## MS1 – Malate synthase, Chlamydomonas reinhardtii [Q6X898]

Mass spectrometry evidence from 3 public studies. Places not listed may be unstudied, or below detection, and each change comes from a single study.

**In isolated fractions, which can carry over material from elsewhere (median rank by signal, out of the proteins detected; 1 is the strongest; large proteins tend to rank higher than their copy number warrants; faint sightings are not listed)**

cultured cells, mitochondria [rank 9 of 600 (1 study)]
cultured cells, membranes [rank 17 of 1800 (1 study)]
cultured cells, thylakoids [rank 71 of 2200 (1 study)]